== NT5C3B – 5'-nucleotidase in Bos taurus ==

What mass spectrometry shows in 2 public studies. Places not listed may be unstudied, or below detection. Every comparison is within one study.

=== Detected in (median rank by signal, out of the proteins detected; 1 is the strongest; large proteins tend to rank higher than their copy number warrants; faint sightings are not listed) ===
MDBK cells (Bos taurus with Caprine alphaherpesvirus 1) | no. 1700 of 3100 (1 study)
MDBK cells | no. 1700 of 3100 (1 study)
sperm | no. 1600 of 2500 (1 study)